Title: Secreted proteins of Neurospora crassa grown on sugarcane bagasse agar

Neurospora crassa is a filamentous ascomycete and a classic genetic model that can degrade plant cell walls. It was grown at 25 °C on agar plates with milled sugarcane bagasse, a grass lignocellulose, as the carbon source. Secreted proteins were collected from the cell-free agar below a permeable membrane placed beneath the colony.

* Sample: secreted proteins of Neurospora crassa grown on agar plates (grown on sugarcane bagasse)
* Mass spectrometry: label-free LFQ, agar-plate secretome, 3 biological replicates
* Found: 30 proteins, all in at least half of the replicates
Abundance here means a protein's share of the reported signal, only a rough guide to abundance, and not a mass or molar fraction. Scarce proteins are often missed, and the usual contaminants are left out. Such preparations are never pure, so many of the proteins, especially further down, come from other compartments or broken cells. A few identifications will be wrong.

gh6-3 (Glucanase) [Q1K5V3]: 25%; cbh-1 (Exoglucanase 1) [Q7SA23]: 8%; NCU02136 (Transaldolase) [Q7SE40]: 6.3%; sod-1 (Superoxide dismutase [Cu-Zn]) [P07509]: 6.1%; NCU05974 (Cell wall glucanosyltransferase Mwg1) [Q7S222]: 4.8%; NCU09693 (Uncharacterized protein) [V5IL01]: 4%; NCU04169 (Uncharacterized protein) [Q1K6P1]: 3.9%, detected in 2 of 3; NCU04493 (Yeast cell wall synthesis Kre9/Knh1-like N-terminal domain-containing protein) [Q7RYB4]: 3%; NCU02343 (Alpha-L-arabinofuranosidase 2) [Q7S412]: 2.8%; tca-15 (Malate dehydrogenase) [Q7S1D6]: 2.7%, detected in 2 of 3; ncw-1 (Non-anchored cell wall protein 1) [Q1K5A2]: 2.7%; cmd-1 (Calmodulin) [P61859]: 2.4%; NCU00979 (60S acidic ribosomal protein P2) [Q7SGE3]: 2.1%; gh6-2 (Glucanase) [Q1K6Q5]: 2.1%, detected in 2 of 3; NCU06556 (Thioredoxin II) [F5HBN4]: 2.1%, detected in 2 of 3; xr (Xylose reductase) [Q7SD67]: 1.9%, detected in 2 of 3; gh10-1 (Beta-xylanase) [Q7S0Y0]: 1.9%; fba (Fructose-bisphosphate aldolase) [P53444]: 1.5%; NCU05852 (Glucuronan lyase A) [Q7S556]: 1.5%; gh10-2 (Beta-xylanase) [Q7S3P8]: 1.5%; NCU06346 (ACB domain-containing protein) [Q7S9W0]: 1.3%; ntf2 (Nuclear transport factor 2) [P87102]: 1.1%, detected in 2 of 3.
ccg-15 (Clock-controlled gene-15) [Q1K6S6]: 1%, detected in 2 of 3; met-8 (Methionine synthase) [Q1K5P6]: 0.94%, detected in 2 of 3; NCU10058 (Phosphoglucomutase 2) [Q7SCJ9]: 0.78%, detected in 2 of 3; acw-7 (ACW-7) [Q7S2L6]: 0.7%, detected in 2 of 3; emp-7 (Enolase) [Q7RV85]: 0.7%, detected in 2 of 3; gh61-3 (AA9 family lytic polysaccharide monooxygenase C) [Q7SHI8]: 0.57%; NCU00673 (Serine protease p2) [Q7SHY0]: 0.49%, detected in 2 of 3; grg-1 (Glucose-repressible gene protein) [P22151]: 0.33%, detected in 2 of 3.

The list is led by cellulases, a family 6 glucanase and the cellobiohydrolase cbh-1, and also contains two GH10 xylanases, an alpha-L-arabinofuranosidase and an AA9 lytic polysaccharide monooxygenase. Cytoplasmic enzymes such as transaldolase, fructose-bisphosphate aldolase, enolase and malate dehydrogenase are also present, suggesting some leakage from hyphae into the collected fraction.